# Metabolites in ALDH7A1-knockout versus control human HEK293 cells under vehicle treatment

HEK293 cells were edited with CRISPR/Cas9 to disrupt ALDH7A1 or, as a control, given a guide against the tdTomato sequence, which is absent from the human genome. Both lines were grown for 20–24 hours in DMEM with dialyzed serum and PBS vehicle, and polar metabolites were then measured by HILIC LC-MS. ALDH7A1 (antiquitin) oxidizes alpha-aminoadipic semialdehyde, which exists in equilibrium with its cyclic form piperideine-6-carboxylate, to 2-aminoadipate in lysine breakdown. Inherited loss of this enzyme causes pyridoxine-dependent epilepsy.

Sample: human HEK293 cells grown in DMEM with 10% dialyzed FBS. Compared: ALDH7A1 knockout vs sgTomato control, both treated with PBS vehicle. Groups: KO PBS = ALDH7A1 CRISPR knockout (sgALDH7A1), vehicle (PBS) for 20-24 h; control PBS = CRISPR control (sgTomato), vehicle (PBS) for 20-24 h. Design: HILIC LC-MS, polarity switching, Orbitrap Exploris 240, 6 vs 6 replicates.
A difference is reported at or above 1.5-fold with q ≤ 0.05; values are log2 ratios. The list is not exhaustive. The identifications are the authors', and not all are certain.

Of 177 compounds tested, 4 were higher and 1 lower in “KO PBS” than in “control PBS”.

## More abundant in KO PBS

| name | log2 ratio | same direction in |
| --- | --- | --- |
| Piperideine-6-carboxylic acid or Piperideine-2-carboxylic acid | +7.1 | 6/6 |
| Saccharopine | +2.1 | 6/6 |
| Pipecolic acid | +1.9 | 6/6 |
| 3-Sulfinoalanine | +1.2 | 6/6 |

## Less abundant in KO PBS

| metabolite | log2 ratio | same direction in |
| --- | --- | --- |
| 2-Aminoadipic acid | -2.6 | 6/6 |

The changes match a block at the ALDH7A1 step. The substrate piperideine-6-carboxylate rises about 140-fold and the product 2-aminoadipate falls about 6-fold. Upstream saccharopine and the side product pipecolate also accumulate, and the measurement cannot distinguish piperideine-6-carboxylate from piperideine-2-carboxylate.